# Pseudomonas aeruginosa aer (Methyl-accepting chemotaxis protein Aer) [Q9I3F6]

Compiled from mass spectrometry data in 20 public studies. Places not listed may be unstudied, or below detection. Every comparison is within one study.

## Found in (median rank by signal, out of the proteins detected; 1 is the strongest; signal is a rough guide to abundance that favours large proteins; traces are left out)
- cultured cells (Pseudomonas aeruginosa with Pseudomonas phage WCHPA-P1)	rank 150 of 3400 (1 study)
- cultured cells	rank 500 of 2700 (14 studies, middle half 360 to 780)
- cultured cells (Pseudomonas aeruginosa with Pseudomonas phage phiKZ)	rank 860 of 3000 (2 studies, 480 to 1300)
- intracellular in epithelial cells (Pseudomonas aeruginosa with Homo sapiens)	rank 1900 of 4200 (1 study)

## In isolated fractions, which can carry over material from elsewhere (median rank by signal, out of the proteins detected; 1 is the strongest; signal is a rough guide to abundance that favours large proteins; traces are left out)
- cultured cells, membranes	rank 250 of 3600 (1 study)
- cultured cells, extracellular vesicles	rank 400 of 1500 (2 studies, 260 to 540)

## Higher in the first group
- SsoPox W263I lactonase vs inactive SsoPox 5A8 — Pseudomonas aeruginosa PA14 cultures — 7.8x (n=4)
- carbenicillin (4 h) vs untreated 4 h control — Pseudomonas aeruginosa clinical isolate LESB58 grown in cation-adjusted Mueller-Hinton broth — 1.7x (n=4)

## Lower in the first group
- nutrient-replete growth vs 48 h nitrogen starvation — Pseudomonas aeruginosa UCBPP-PA14 cells in MOPS minimal medium — 2.5x (n=4)
- 10 µM D3 vs DMSO — Pseudomonas aeruginosa PAO1 cells — 1.7x (n=4)